# HS1BP3 – HCLS1 binding protein 3 in Felis catus

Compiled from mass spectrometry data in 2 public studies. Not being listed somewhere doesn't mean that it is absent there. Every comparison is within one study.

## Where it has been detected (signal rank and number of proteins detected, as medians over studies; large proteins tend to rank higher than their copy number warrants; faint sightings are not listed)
connective tissue  #480 of 1800 (1 study)
skeletal muscle  #1400 of 2100 (1 study)
renal cortex  #1600 of 2600 (1 study)